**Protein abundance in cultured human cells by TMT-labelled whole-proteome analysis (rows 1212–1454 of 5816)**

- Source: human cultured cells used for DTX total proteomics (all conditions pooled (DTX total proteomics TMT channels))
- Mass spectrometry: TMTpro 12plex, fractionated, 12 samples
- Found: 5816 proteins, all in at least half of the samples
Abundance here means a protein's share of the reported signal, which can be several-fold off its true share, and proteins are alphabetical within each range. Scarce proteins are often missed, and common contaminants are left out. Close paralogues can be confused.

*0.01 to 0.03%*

| Symbol | Protein name |
| --- | --- |
| AASDHPPT | L-aminoadipate-semialdehyde dehydrogenase-phosphopantetheinyl transferase |
| ACO1 | Cytoplasmic aconitate hydratase |
| ACTR1A | Alpha-centractin |
| AIMP2 | Aminoacyl tRNA synthase complex-interacting multifunctional protein 2 |
| AK1 | Adenylate kinase isoenzyme 1 |
| AKAP1 | A-kinase anchor protein 1, mitochondrial |
| ANKFY1 | Rabankyrin-5 |
| ANXA7 | Annexin A7 |
| AP1G1 | AP-1 complex subunit gamma-1 |
| AP2B1 | AP-2 complex subunit beta |
| APRT | Adenine phosphoribosyltransferase |
| ARID1A | AT-rich interactive domain-containing protein 1A |
| ARPC2 | Actin-related protein 2/3 complex subunit 2 |
| ARPC5 | Actin-related protein 2/3 complex subunit 5 |
| ASH2L | Set1/Ash2 histone methyltransferase complex subunit ASH2 |
| ATAD2 | ATPase family AAA domain-containing protein 2 |
| ATP6V0A1 | V-type proton ATPase 116 kDa subunit a 1 |
| ATP6V1E1 | V-type proton ATPase subunit E 1 |
| BAG2 | BAG family molecular chaperone regulator 2 |
| BCCIP | BRCA2 and CDKN1A-interacting protein |
| BLVRA | Biliverdin reductase A |
| BPTF | Nucleosome-remodeling factor subunit BPTF |
| BRD4 | Bromodomain-containing protein 4 |
| BUB3 | Mitotic checkpoint protein BUB3 |
| CAPZA1 | F-actin-capping protein subunit alpha-1 |
| CDC40 | Pre-mRNA-processing factor 17 |
| CELF1 | CUGBP Elav-like family member 1 |
| CENPE | Centromere-associated protein E |
| CHD8 | Chromodomain-helicase-DNA-binding protein 8 |
| CHMP2A | Charged multivesicular body protein 2a |
| CISD2 | CDGSH iron-sulfur domain-containing protein 2 |
| CKAP2 | Cytoskeleton-associated protein 2 |
| CLASP1 | CLIP-associating protein 1 |
| CLCC1 | Chloride channel CLIC-like protein 1 |
| CLPX | ATP-dependent clpX-like chaperone, mitochondrial |
| COMT | Catechol O-methyltransferase |
| COPG2 | Coatomer subunit gamma-2 |
| COPZ1 | Coatomer subunit zeta-1 |
| COTL1 | Coactosin-like protein |
| COX5B | Cytochrome c oxidase subunit 5B, mitochondrial |
| CPSF1 | Cleavage and polyadenylation specificity factor subunit 1 |
| CPSF3 | Cleavage and polyadenylation specificity factor subunit 3 |
| CTNNBL1 | Beta-catenin-like protein 1 |
| DARS2 | Aspartate--tRNA ligase, mitochondrial |
| DDX39B | Spliceosome RNA helicase DDX39B |
| DDX52 | Probable ATP-dependent RNA helicase DDX52 |
| DENR | Density-regulated protein |
| DFFA | DNA fragmentation factor subunit alpha |
| DHX38 | Pre-mRNA-splicing factor ATP-dependent RNA helicase PRP16 |
| DLGAP5 | Disks large-associated protein 5 |
| DNAJC11 | DnaJ homolog subfamily C member 11 |
| DNAJC2 | DnaJ homolog subfamily C member 2 |
| DNAJC9 | DnaJ homolog subfamily C member 9 |
| DNM2 | Dynamin-2 |
| DPM1 | Dolichol-phosphate mannosyltransferase subunit 1 |
| DRG1 | Developmentally-regulated GTP-binding protein 1 |
| ECHDC1 | Ethylmalonyl-CoA decarboxylase |
| EIF3K | Eukaryotic translation initiation factor 3 subunit K |
| ELP2 | Elongator complex protein 2 |
| EPS15L1 | Epidermal growth factor receptor substrate 15-like 1 |
| ERO1A | ERO1-like protein alpha |
| EWSR1 | RNA-binding protein EWS |
| FIP1L1 | Pre-mRNA 3'-end-processing factor FIP1 |
| FLII | Protein flightless-1 homolog |
| FN1 | Fibronectin |
| FOXK1 | Forkhead box protein K1 |
| GATAD2B | Transcriptional repressor p66-beta |
| GLDC | Glycine dehydrogenase (decarboxylating), mitochondrial |
| GLOD4 | Glyoxalase domain-containing protein 4 |
| GNAS | Guanine nucleotide-binding protein G(s) subunit alpha isoforms XLas |
| GNL3L | Guanine nucleotide-binding protein-like 3-like protein |
| GOLGA3 | Golgin subfamily A member 3 |
| GORASP2 | Golgi reassembly-stacking protein 2 |
| GPD2 | Glycerol-3-phosphate dehydrogenase, mitochondrial |
| GRHPR | Glyoxylate reductase/hydroxypyruvate reductase |
| GRPEL1 | GrpE protein homolog 1, mitochondrial |
| GRWD1 | Glutamate-rich WD repeat-containing protein 1 |
| GSTM3 | Glutathione S-transferase Mu 3 |
| GTF3C4 | General transcription factor 3C polypeptide 4 |
| H1-0 | Histone H1.0 |
| HAT1 | Histone acetyltransferase type B catalytic subunit |
| HDAC1 | Histone deacetylase 1 |
| HDGFL2 | Hepatoma-derived growth factor-related protein 2 |
| HECTD1 | E3 ubiquitin-protein ligase HECTD1 |
| HIBCH | 3-hydroxyisobutyryl-CoA hydrolase, mitochondrial |
| HIP1R | Huntingtin-interacting protein 1-related protein |
| HMGN1 | Non-histone chromosomal protein HMG-14 |
| HMGN2 | Non-histone chromosomal protein HMG-17 |
| HOOK1 | Protein Hook homolog 1 |
| HPRT1 | Hypoxanthine-guanine phosphoribosyltransferase |
| HSDL2 | Hydroxysteroid dehydrogenase-like protein 2 |
| IDH1 | Isocitrate dehydrogenase [NADP] cytoplasmic |
| IPO4 | Importin-4 |
| IPO9 | Importin-9 |
| KCTD12 | BTB/POZ domain-containing protein KCTD12 |
| KDM1A | Lysine-specific histone demethylase 1A |
| KIF1A | Kinesin-like protein KIF1A |
| KIF2A | Kinesin-like protein KIF2A |
| KIF2C | Kinesin-like protein KIF2C |
| LAMTOR3 | Ragulator complex protein LAMTOR3 |
| LRBA | Lipopolysaccharide-responsive and beige-like anchor protein |
| MACROH2A2 | Core histone macro-H2A.2 |
| MAP7D1 | MAP7 domain-containing protein 1 |
| MAP7D3 | MAP7 domain-containing protein 3 |
| MFAP1 | Microfibrillar-associated protein 1 |
| MIF | Macrophage migration inhibitory factor |
| MRPL11 | Large ribosomal subunit protein uL11m |
| MRPL38 | Large ribosomal subunit protein mL38 |
| MRPL39 | Large ribosomal subunit protein mL39 |
| MRPL44 | Large ribosomal subunit protein mL44 |
| MRPL58 | Large ribosomal subunit protein mL62 |
| MRPS2 | Small ribosomal subunit protein uS2m |
| MRPS27 | Small ribosomal subunit protein mS27 |
| MRPS5 | Small ribosomal subunit protein uS5m |
| MTA1 | Metastasis-associated protein MTA1 |
| MTCH2 | Mitochondrial carrier homolog 2 |
| NAA25 | N-alpha-acetyltransferase 25, NatB auxiliary subunit |
| NAP1L4 | Nucleosome assembly protein 1-like 4 |
| NCDN | Neurochondrin |
| NCLN | BOS complex subunit NCLN |
| NDC1 | Nucleoporin NDC1 |
| NDUFV1 | NADH dehydrogenase [ubiquinone] flavoprotein 1, mitochondrial |
| NEFL | Neurofilament light polypeptide |
| NMD3 | 60S ribosomal export protein NMD3 |
| NOSIP | Nitric oxide synthase-interacting protein |
| NSMCE2 | E3 SUMO-protein ligase NSE2 |
| NT5DC1 | 5'-nucleotidase domain-containing protein 1 |
| NUCKS1 | Nuclear ubiquitous casein and cyclin-dependent kinase substrate 1 |
| NUP85 | Nuclear pore complex protein Nup85 |
| NUP88 | Nuclear pore complex protein Nup88 |
| OGFOD1 | Prolyl 3-hydroxylase OGFOD1 |
| OSBPL8 | Oxysterol-binding protein-related protein 8 |
| OXSR1 | Serine/threonine-protein kinase OSR1 |
| P3H1 | Prolyl 3-hydroxylase 1 |
| P4HA1 | Prolyl 4-hydroxylase subunit alpha-1 |
| PABPN1 | Polyadenylate-binding protein 2 |
| PAF1 | RNA polymerase II-associated factor 1 homolog |
| PAK1IP1 | p21-activated protein kinase-interacting protein 1 |
| PALS2 | Protein PALS2 |
| PDE12 | 2',5'-phosphodiesterase 12 |
| PDS5B | Sister chromatid cohesion protein PDS5 homolog B |
| PFKL | ATP-dependent 6-phosphofructokinase, liver type |
| PFKP | ATP-dependent 6-phosphofructokinase, platelet type |
| PHF6 | PHD finger protein 6 |
| PLK1 | Serine/threonine-protein kinase PLK1 |
| POLDIP2 | Polymerase delta-interacting protein 2 |
| POLR1B | DNA-directed RNA polymerase I subunit RPA2 |
| POLR3A | DNA-directed RNA polymerase III subunit RPC1 |
| POP1 | Ribonucleases P/MRP protein subunit POP1 |
| PPIG | Peptidyl-prolyl cis-trans isomerase G |
| PPIH | Peptidyl-prolyl cis-trans isomerase H |
| PPIL1 | Peptidyl-prolyl cis-trans isomerase-like 1 |
| PPP1R10 | Serine/threonine-protein phosphatase 1 regulatory subunit 10 |
| PPP1R7 | Protein phosphatase 1 regulatory subunit 7 |
| PQBP1 | Polyglutamine-binding protein 1 |
| PRPF38B | Pre-mRNA-splicing factor 38B |
| PSMA2 | Proteasome subunit alpha type-2 |
| PSMB1 | Proteasome subunit beta type-1 |
| PSMD7 | 26S proteasome non-ATPase regulatory subunit 7 |
| PSMD9 | 26S proteasome non-ATPase regulatory subunit 9 |
| PTCD3 | Small ribosomal subunit protein mS39 |
| PUS1 | Pseudouridylate synthase 1 homolog |
| PWP1 | Periodic tryptophan protein 1 homolog |
| PYGB | Glycogen phosphorylase, brain form |
| QKI | KH domain-containing RNA-binding protein QKI |
| RAB3GAP2 | Rab3 GTPase-activating protein non-catalytic subunit |
| RACGAP1 | Rac GTPase-activating protein 1 |
| RALA | Ras-related protein Ral-A |
| RECQL | ATP-dependent DNA helicase Q1 |
| REXO4 | RNA exonuclease 4 |
| RFC3 | Replication factor C subunit 3 |
| RFC5 | Replication factor C subunit 5 |
| RHEB | GTP-binding protein Rheb |
| ROCK1 | Rho-associated protein kinase 1 |
| ROCK2 | Rho-associated protein kinase 2 |
| RPF2 | Ribosome production factor 2 homolog |
| RPL22 | Large ribosomal subunit protein eL22 |
| RPL27A | Large ribosomal subunit protein uL15 |
| RPL35 | Large ribosomal subunit protein uL29 |
| RPL37A | Large ribosomal subunit protein eL43 |
| RPRD1B | Regulation of nuclear pre-mRNA domain-containing protein 1B |
| RPS15 | Small ribosomal subunit protein uS19 |
| RPS6KA3 | Ribosomal protein S6 kinase alpha-3 |
| SCAF11 | Protein SCAF11 |
| SCAF4 | SR-related and CTD-associated factor 4 |
| SDAD1 | Protein SDA1 homolog |
| SEC16A | Protein transport protein Sec16A |
| SEC23A | Protein transport protein Sec23A |
| SEPTIN11 | Septin-11 |
| SIRT1 | NAD-dependent protein deacetylase sirtuin-1 |
| SKIC3 | Superkiller complex protein 3 |
| SKIC8 | Superkiller complex protein 8 |
| SLC16A1 | Monocarboxylate transporter 1 |
| SLC4A1AP | Kanadaptin |
| SMNDC1 | Survival of motor neuron-related-splicing factor 30 |
| SNRPN/SNRPB | Small nuclear ribonucleoprotein-associated protein N |
| SPCS2 | Signal peptidase complex subunit 2 |
| SPTBN2 | Spectrin beta chain, non-erythrocytic 2 |
| SPTLC1 | Serine palmitoyltransferase 1 |
| SRM | Spermidine synthase |
| SRP14 | Signal recognition particle 14 kDa protein |
| SRSF11 | Serine/arginine-rich splicing factor 11 |
| SSR4 | Translocon-associated protein subunit delta |
| STT3B | Dolichyl-diphosphooligosaccharide--protein glycosyltransferase subunit STT3B |
| SUGP2 | SURP and G-patch domain-containing protein 2 |
| SURF6 | Surfeit locus protein 6 |
| TACO1 | Translational activator of cytochrome c oxidase 1 |
| TARDBP | TAR DNA-binding protein 43 |
| TCEA1 | Transcription elongation factor A protein 1 |
| TFG | Protein TFG |
| THOC1 | THO complex subunit 1 |
| THOC3 | THO complex subunit 3 |
| THOC6 | THO complex subunit 6 |
| THUMPD1 | THUMP domain-containing protein 1 |
| TIMM13 | Mitochondrial import inner membrane translocase subunit Tim13 |
| TMEM43 | Transmembrane protein 43 |
| TNPO3 | Transportin-3 |
| TOR1AIP1 | Torsin-1A-interacting protein 1 |
| TP53 | Cellular tumor antigen p53 |
| TRA2A | Transformer-2 protein homolog alpha |
| TRIP13 | Pachytene checkpoint protein 2 homolog |
| TSN | Translin |
| TSR1 | Pre-rRNA-processing protein TSR1 homolog |
| TUBB8 | Tubulin beta-8 chain |
| TUBGCP2 | Gamma-tubulin complex component 2 |
| TXLNG | Gamma-taxilin |
| TXNDC5 | Thioredoxin domain-containing protein 5 |
| TYMS | Thymidylate synthase |
| U2AF1 | Splicing factor U2AF 35 kDa subunit |
| UBE2K | Ubiquitin-conjugating enzyme E2 K |
| UBE2S | Ubiquitin-conjugating enzyme E2 S |
| UBXN1 | UBX domain-containing protein 1 |
| UCK2 | Uridine-cytidine kinase 2 |
| UTP11 | Probable U3 small nucleolar RNA-associated protein 11 |
| VRK1 | Serine/threonine-protein kinase VRK1 |
| WDR18 | WD repeat-containing protein 18 |
| WDR44 | WD repeat-containing protein 44 |
| WDR77 | Methylosome protein WDR77 |
| WDR82 | WD repeat-containing protein 82 |
| XPOT | Exportin-T |
| ZNF280C | Zinc finger protein 280C |
| ZW10 | Centromere/kinetochore protein zw10 homolog |
| ZYX | Zyxin |